# Clybl (Citramalyl-CoA lyase, mitochondrial) in Mus musculus (entries 1 to 195 of 391)

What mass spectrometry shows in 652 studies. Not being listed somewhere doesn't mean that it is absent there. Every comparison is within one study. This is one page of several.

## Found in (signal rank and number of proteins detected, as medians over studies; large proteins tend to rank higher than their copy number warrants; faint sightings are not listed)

adipose tissue	#230 of 6500 (1 study)
brown adipose tissue	#210 of 3800 (12 studies, middle half 160 to 240)
colon epithelium (Mus musculus with Citrobacter rodentium)	#310 of 6300 (1 study)
gonadal adipose tissue	#330 of 6400 (1 study)
left ventricle	#280 of 4600 (7 studies, 95 to 380)
right atrium	#320 of 5500 (2 studies, 250 to 390)
left atrium	#310 of 5300 (2 studies, 240 to 380)
right ventricle	#320 of 4800 (4 studies, 260 to 370)
lung fibroblasts	#410 of 7100 (1 study)
muscle	#350 of 3500 (2 studies, 320 to 380)
heart infarct border zone	#320 of 2900 (1 study)
heart	#370 of 3400 (37 studies, middle half 300 to 440)
kidney	#440 of 4600 (29 studies, middle half 300 to 540)
kidney tubules	#510 of 6100 (2 studies, 430 to 580)
skeletal muscle fibers	#300 of 1800 (1 study)
diaphragm	#540 of 6100 (1 study)
heart left ventricle	#350 of 2500 (8 studies, middle half 240 to 430)
visceral adipose tissue	#570 of 6300 (2 studies, 440 to 700)
mini-oocytes	#560 of 6000 (1 study)
cardiomyocytes	#290 of 1600 (4 studies, 270 to 590)
large intestine	#620 of 7300 (1 study)
gastric epithelial cells	#520 of 4400 (1 study)
orthotopic ovarian tumor	#240 of 930 (1 study)
subcutaneous adipose tissue	#640 of 6200 (2 studies, 620 to 650)
gonadal white adipocytes	#740 of 7600 (1 study)
kidney cortex	#360 of 1700 (2 studies, 320 to 390)
epididymal white adipose tissue	#600 of 4800 (5 studies, 360 to 1500)
midbrain	#640 of 5100 (1 study)
colon epithelial cells	#690 of 5800 (4 studies, 390 to 960)
full-grown oocytes	#530 of 3200 (2 studies, 450 to 610)
dentate gyrus	#660 of 4700 (1 study)
soleus muscle	#650 of 4200 (7 studies, 470 to 1200)
submandibular gland	#620 of 3900 (1 study)
stomach	#890 of 7700 (3 studies, 410 to 2100)
rectus femoris muscle	#530 of 2700 (1 study)
skeletal muscle	#600 of 3200 (17 studies, middle half 530 to 840)
intestinal epithelial cells	#920 of 7300 (1 study)
extensor digitorum longus muscle	#630 of 3400 (2 studies, 530 to 720)
hepatocytes	#680 of 3900 (5 studies, 370 to 2300)
intestinal crypts	#730 of 4100 (1 study)
liver	#770 of 4500 (94 studies, middle half 610 to 960)
germinal vesicle oocytes	#730 of 3800 (2 studies, 640 to 820)
late 2-cell embryo	#880 of 5200 (2 studies, 860 to 900)
kidney (Mus musculus with Mouse kidney parvovirus)	#560 of 2100 (1 study)
thoracic aorta	#820 of 4400 (2 studies, 500 to 1100)
MII oocytes	#900 of 5200 (3 studies, 690 to 1000)
aorta	#840 of 4000 (4 studies, 640 to 2700)
late 1-cell embryo	#960 of 5200 (2 studies, 910 to 1000)
abscess interface (Mus musculus with Staphylococcus aureus)	#640 of 2200 (1 study)
sublingual gland	#880 of 3900 (1 study)
activated splenocytes	#1000 of 5000 (1 study)
N9 microglia	#1100 of 6300 (1 study)
lymph node T cells	#1200 of 7000 (1 study)
subcutaneous white adipose tissue	#1100 of 6100 (3 studies, 370 to 1100)
thalamus	#1400 of 8800 (1 study)
gonadal white adipose tissue	#490 of 1000 (1 study)
muscle-tendon junction	#880 of 3400 (1 study)
1-cell embryo	#680 of 2000 (2 studies, 590 to 780)
2-cell embryo	#660 of 1800 (2 studies, 590 to 740)
4-cell embryo	#650 of 1700 (4 studies, 510 to 780)
ventral tegmental area	#910 of 3200 (1 study)
Purkinje cells	#830 of 2600 (1 study)
8-cell embryo	#710 of 1900 (4 studies, 600 to 880)
gastrocnemius muscle	#900 of 3100 (6 studies, 470 to 1400)
Th17 cells	#1100 of 4600 (2 studies, 790 to 1500)
primary hepatocytes	#1200 of 4900 (2 studies, 890 to 1500)
nucleus accumbens	#1200 of 5400 (1 study)
morula	#850 of 2400 (4 studies, 720 to 1000)
cortical astrocytes	#1400 of 6500 (1 study)
tendon	#1100 of 3600 (1 study)
tibialis anterior muscle	#780 of 2000 (3 studies, 730 to 970)
lacrimal gland	#680 of 1500 (1 study)
pancreas	#1200 of 4800 (4 studies, 320 to 1500)
blastocyst	#1200 of 4300 (4 studies, 970 to 1500)
small intestine	#1400 of 6000 (2 studies, 710 to 2100)
ovary	#1500 of 6900 (2 studies)
proximal colon	#1400 of 5900 (1 study)
brain endothelial cells	#1200 of 4300 (5 studies, 750 to 1900)
colon enterocytes	#710 of 1500 (1 study)
distal colon	#1400 of 6000 (1 study)
superior mesenteric artery	#920 of 2400 (1 study)
oocytes	#1100 of 3600 (5 studies, 780 to 2600)
forebrain	#1700 of 7600 (1 study)
colon absorptive progenitor cells	#790 of 1600 (1 study)
cecum	#1300 of 4200 (1 study)
metaphase II oocytes	#790 of 1600 (1 study)
fibroblasts	#1800 of 7900 (1 study)
quadriceps muscle	#1100 of 3100 (3 studies, 770 to 1400)
LLC cells	#1500 of 5500 (1 study)
colon crypt stem cells	#800 of 1600 (1 study)
cardiac outflow tract	#1600 of 6200 (1 study)
oocytes and preimplantation embryos	#1000 of 2600 (1 study)
cerebral cortex	#1400 of 4800 (12 studies, middle half 1200 to 2000)
olfactory bulb	#1200 of 3600 (3 studies, 1100 to 2100)
aortic root	#1000 of 2400 (1 study)
triceps brachii muscle	#940 of 2000 (1 study)
reprogrammed hepatocytes	#1400 of 3800 (1 study)
striatum	#1700 of 5700 (7 studies, 890 to 2400)
colon	#1300 of 3400 (11 studies, middle half 1000 to 1900)
cerebellum	#1700 of 5700 (8 studies, middle half 1600 to 1800)
brain	#1600 of 5000 (40 studies, middle half 1400 to 2300)
preCFU-E bone marrow progenitors	#1600 of 4400 (1 study)
prefrontal cortex	#1800 of 5600 (4 studies, 980 to 2100)
circle of Willis	#1500 of 4000 (1 study)
dorsal root ganglion	#2100 of 7900 (3 studies, 1400 to 2400)
hypothalamus	#1900 of 6200 (6 studies, 1500 to 2800)
cortex	#1500 of 4200 (3 studies, 620 to 2000)
frontal cortex	#1800 of 5400 (2 studies, 1600 to 2000)
peritoneal macrophages	#2000 of 6800 (1 study)
B16 cells	#1800 of 5600 (1 study)
hippocampus	#1600 of 4400 (38 studies, middle half 1400 to 1900)
hippocampal CA pyramidal cell layer	#1500 of 3800 (1 study)
intestine	#1900 of 6000 (4 studies, 1500 to 4100)
bone marrow-derived dendritic cells	#1200 of 2600 (1 study)
flexor digitorum brevis muscle	#1000 of 1700 (1 study)
glomeruli	#2500 of 9700 (1 study)
bone marrow-derived dendritic cells (Mus musculus with Murine coronavirus)	#1300 of 2600 (1 study)
bone marrow	#2200 of 7600 (2 studies, 1700 to 2800)
osteoclasts	#1500 of 3400 (1 study)
ear dermis	#1200 of 2000 (1 study)
astrocytes	#2200 of 6800 (2 studies, 650 to 3700)
spinal cord	#1500 of 3300 (5 studies, 1000 to 2200)
intestinal organoids	#1800 of 4600 (3 studies, 1700 to 2300)
colonic mucus	#1000 of 1500 (1 study)
mixed forebrain culture	#1500 of 3300 (1 study)
Hoxb8-derived macrophages	#1900 of 5100 (2 studies, 1600 to 2300)
ML-1 cells	#2300 of 7000 (1 study)
aortic arch	#1200 of 1900 (2 studies, 950 to 1500)
Y1 cells	#1600 of 3400 (1 study)
EpH4 cells	#1200 of 1800 (1 study)
jejunum	#2400 of 7600 (2 studies, 2000 to 2800)
hematopoietic progenitor cells	#2200 of 6600 (1 study)
naive CD8+ T cells	#1900 of 4700 (2 studies, 1900 to 2000)
cortical cultures	#1800 of 4200 (1 study)
tenocytes	#2200 of 6200 (1 study)
dentate gyrus granule cell layer	#1700 of 3700 (1 study)
reticulocytes	#1200 of 1900 (1 study)
C2C12 myotubes	#1700 of 3700 (4 studies, 1600 to 1900)
cortical cultures (Mus musculus with Human alphaherpesvirus 1)	#1800 of 4100 (1 study)
immortalized bone marrow-derived macrophages	#1800 of 3900 (4 studies, 1400 to 2400)
microglia	#2200 of 5800 (6 studies, 1200 to 4200)
naive CD4+ T cells	#1500 of 2700 (2 studies, 1000 to 2000)
paw skin	#2400 of 6900 (2 studies)
Th2 cells	#2400 of 7200 (2 studies, 1200 to 3700)
spinal cord neural stem cells	#2100 of 5400 (1 study)
IMG microglial cells	#2600 of 7700 (2 studies, 2200 to 2900)
activated CD4+ T cells	#2000 of 4600 (2 studies, 1600 to 2400)
bone marrow-derived macrophages	#2300 of 6300 (6 studies, 1600 to 3700)
back skin dermis	#1300 of 1900 (1 study)
embryo head	#2500 of 7400 (1 study)
glomerulus	#2100 of 5100 (4 studies, 990 to 2600)
skin fibroblasts	#2200 of 5400 (1 study)
pluripotent stem cells	#2500 of 7000 (1 study)
kidney abscess (Mus musculus with Staphylococcus aureus)	#1400 of 2100 (1 study)
pancreatic islets	#2600 of 7200 (4 studies, 2400 to 3000)
cultured hippocampal neurons	#2000 of 4400 (1 study)
BV-2 cells	#2400 of 6000 (3 studies, 1500 to 3200)
sciatic nerve	#2500 of 6700 (4 studies, 2300 to 2700)
hepatoma cells	#2900 of 8600 (1 study)
pancreatic cancer organoids	#2200 of 5100 (1 study)
peritoneal exudate cells	#2200 of 4700 (1 study)
cytotoxic T cells	#2600 of 6800 (3 studies, 2000 to 3200)
corpus callosum	#2300 of 5100 (2 studies, 1900 to 2600)
calvarial osteoblasts	#2200 of 4800 (1 study)
spleen	#2700 of 7000 (10 studies, middle half 2200 to 3000)
ileum	#2500 of 6100 (1 study)
lung	#2600 of 6300 (13 studies, middle half 2300 to 3300)
Ba/F3 cells	#2400 of 5300 (2 studies, 1800 to 2900)
spleen T cells	#1900 of 3300 (1 study)
back skin	#2000 of 3600 (1 study)
preMegE bone marrow progenitors	#2100 of 4200 (1 study)
3T3-L1 adipocytes	#1800 of 3000 (1 study)
peritoneal mast cells	#2300 of 4700 (1 study)
neuroblastoma tumor	#3100 of 8200 (2 studies, 2400 to 3800)
hippocampal neurons	#2900 of 7300 (2 studies, 2600 to 3200)
primary neurons	#3300 of 9200 (1 study)
brainstem	#2000 of 3300 (1 study)
CD4+ T cells	#2900 of 7100 (7 studies, 1400 to 3300)
testis	#2800 of 6600 (6 studies, 1200 to 3800)
splenic red pulp macrophages	#2800 of 6400 (1 study)
forebrain excitatory neurons	#2400 of 4700 (1 study)
Paneth cells (Mus musculus with Salmonella enterica)	#2400 of 4600 (1 study)
NSC-34 cells	#2800 of 6300 (1 study)
nucleus pulposus	#2300 of 4300 (1 study)
primary myoblasts	#2500 of 5000 (2 studies, 1900 to 3100)
small intestine epithelium	#2500 of 4900 (1 study)
B cells	#2900 of 6800 (2 studies, 1900 to 3900)
Paneth cells	#2400 of 4600 (1 study)
mIMCD3 cells	#2700 of 5400 (1 study)
cancer-associated fibroblasts	#2700 of 5500 (1 study)
mammary xenograft tumor (Homo sapiens with Mus musculus)	#3300 of 8100 (1 study)
RAW264.7 cells	#2600 of 5100 (4 studies, 1700 to 3300)
CD8+ T cells	#3000 of 6700 (11 studies, middle half 2200 to 3700)
lens	#2100 of 3200 (1 study)
cortical neurons	#3100 of 6900 (3 studies, 840 to 4000)